MGDG 16:1_18:3

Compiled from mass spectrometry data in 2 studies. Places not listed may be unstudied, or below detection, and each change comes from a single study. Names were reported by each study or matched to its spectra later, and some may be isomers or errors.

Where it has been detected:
* aerial parts (Arabidopsis thaliana) — 1 study
* shoot (Arabidopsis thaliana) — 1 study
* fruit (Fragaria x ananassa) — 1 study
* leaf (Ocimum basilicum) — 1 study
* aerial parts (Oryza sativa) — 1 study
* aerial parts (Solanum melongena) — 1 study